Drosophila melanogaster Fum1 fumarate hydratase

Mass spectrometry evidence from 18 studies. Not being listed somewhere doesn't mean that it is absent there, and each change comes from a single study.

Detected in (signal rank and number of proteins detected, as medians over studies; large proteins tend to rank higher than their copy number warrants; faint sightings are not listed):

• flight muscle; rank 65 of 2200 (1 study)
• whole body; rank 95 of 4300 (2 studies, 91 to 99)
• head; rank 160 of 5300 (3 studies, 160 to 290)
• prepupa; rank 210 of 6900 (1 study)
• larva; rank 260 of 5100 (2 studies, 190 to 330)
• embryo; rank 240 of 1600 (1 study)
• midgut; rank 280 of 1400 (3 studies, 200 to 420)
• S2R+ cells; rank 530 of 4200 (1 study)
• trachea; rank 250 of 700 (1 study)
• testis; rank 740 of 5700 (1 study)
• S2 cells; rank 390 of 1400 (1 study)
• S2 cells (Drosophila melanogaster with Cricket paralysis virus); rank 400 of 1400 (1 study)

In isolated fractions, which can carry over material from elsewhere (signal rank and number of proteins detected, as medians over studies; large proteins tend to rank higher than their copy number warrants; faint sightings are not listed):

• brain, mitochondria; rank 100 of 2000 (1 study)

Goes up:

• dissected guts of adult female Drosophila melanogaster | P. entomophila infection (16 h) vs uninfected | 2.8x (n=5)

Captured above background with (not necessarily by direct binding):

• immunoprecipitates from synaptosome preparations of adult Drosophila melanogaster heads | anti-BRP immunoprecipitation vs IgG control | 12x (n=4)

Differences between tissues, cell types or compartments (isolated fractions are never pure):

• Drosophila melanogaster | jump muscle vs flight muscle | 8.9x lower (n=2)